# Arabidopsis thaliana DNA repair protein XRCC4 (XRCC4) [Q682V0]

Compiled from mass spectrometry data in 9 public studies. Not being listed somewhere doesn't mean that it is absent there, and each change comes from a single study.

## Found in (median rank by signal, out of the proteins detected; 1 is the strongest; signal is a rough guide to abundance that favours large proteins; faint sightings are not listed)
leaf; rank 1500 of 4300 (1 study)
cell suspension culture; rank 2500 of 4800 (1 study)
whole plant; rank 3900 of 10000 (1 study)
seedling; rank 3300 of 5800 (2 studies)
root; rank 4000 of 7800 (2 studies, 3700 to 4200)
seed; rank 5400 of 7800 (1 study)

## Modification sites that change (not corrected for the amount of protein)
S225 and/or T226 phosphorylation (Q682V0): phosphite vs phosphate-starved — Arabidopsis thaliana suspension cell cultures — 6.5× higher (n=3)